**I79_006060 Nucleolar RNA helicase 2 in Cricetulus griseus**

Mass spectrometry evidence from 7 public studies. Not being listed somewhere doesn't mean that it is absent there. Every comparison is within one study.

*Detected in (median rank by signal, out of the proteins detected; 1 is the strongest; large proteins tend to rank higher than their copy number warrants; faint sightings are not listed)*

  CHO-K1GS cells [no. 71 of 4700 (1 study)]
  V79 cells [no. 110 of 2200 (1 study)]
  CHO-K1 cells [no. 180 of 3700 (4 studies, 87 to 210)]
  CHO cells [no. 470 of 1100 (1 study)]

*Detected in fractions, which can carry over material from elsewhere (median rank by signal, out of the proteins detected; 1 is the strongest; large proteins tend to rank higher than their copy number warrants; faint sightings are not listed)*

  CHO cells, subcellular fractions pooled [no. 360 of 4600 (1 study)]

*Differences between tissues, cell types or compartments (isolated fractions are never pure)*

  small extracellular vesicles vs microvesicles, late death phase [Cricetulus griseus CHO-K1 cells]: quantified only in MV late death (n=2)
  small extracellular vesicles vs soluble host cell protein, late death phase [Cricetulus griseus CHO-K1 cells]: quantified only in HCP late death (n=2)